**Aspartate ammonia-lyase (aspA), Pseudomonas aeruginosa**

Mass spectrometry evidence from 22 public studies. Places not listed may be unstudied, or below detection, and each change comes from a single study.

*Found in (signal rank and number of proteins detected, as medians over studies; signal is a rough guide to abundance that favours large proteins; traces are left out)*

  cultured cells (Pseudomonas aeruginosa with Pseudomonas phage phiKZ) [rank 230 of 3000 (2 studies, 160 to 300)]
  cultured cells [rank 250 of 2700 (17 studies, middle half 160 to 640)]
  intracellular in epithelial cells (Pseudomonas aeruginosa with Homo sapiens) [rank 530 of 4200 (1 study)]
  cultured cells (Pseudomonas aeruginosa with Achromobacter xylosoxidans) [rank 300 of 840 (1 study)]
  cultured cells (Pseudomonas aeruginosa with Pseudomonas phage WCHPA-P1) [rank 680 of 3400 (1 study)]

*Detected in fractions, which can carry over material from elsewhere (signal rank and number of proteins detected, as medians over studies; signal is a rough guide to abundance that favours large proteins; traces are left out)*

  cultured cells, soluble fraction [rank 140 of 2200 (1 study)]
  cultured cells, culture medium [rank 73 of 350 (1 study)]
  cultured cells, membranes [rank 420 of 3600 (1 study)]
  cultured cells, extracellular vesicles [rank 400 of 1800 (1 study)]

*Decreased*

  nutrient-replete growth vs 48 h nitrogen starvation [Pseudomonas aeruginosa UCBPP-PA14 cells in MOPS minimal medium]: 2.3-fold (n=4)